# Os04g0558400 – Os04g0558400 protein, Oryza sativa

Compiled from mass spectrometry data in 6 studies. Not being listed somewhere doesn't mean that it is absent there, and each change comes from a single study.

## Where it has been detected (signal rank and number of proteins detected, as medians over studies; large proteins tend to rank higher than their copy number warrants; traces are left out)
* leaf; rank 2200 of 7700 (4 studies, 980 to 5400)
* seedling; rank 1800 of 4200 (1 study)
* shoot (Oryza sativa with Rhizoctonia solani); rank 2300 of 4300 (1 study)
* shoot; rank 2300 of 4300 (1 study)

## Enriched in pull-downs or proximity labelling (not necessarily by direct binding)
* pull-downs from native extracts of 2-week-old rice seedlings | pull-down from GPX1-overexpressing line vs wild type | 4.1× (n=3)